## 5-demethoxyubiquinone hydroxylase, mitochondrial isoform X2 (XP_020942201.1) in Sus scrofa

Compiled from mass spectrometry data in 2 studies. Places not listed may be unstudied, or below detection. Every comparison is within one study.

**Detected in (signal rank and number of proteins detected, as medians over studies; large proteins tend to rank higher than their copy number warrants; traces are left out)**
* heart | rank 1200 of 1700 (1 study)
* skeletal muscle (thigh) | rank 1200 of 1700 (1 study)

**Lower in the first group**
* DMD exon 52 deletion vs wild type, younger than 1 week — skeletal muscle of domestic pigs — 1.7x (n=4)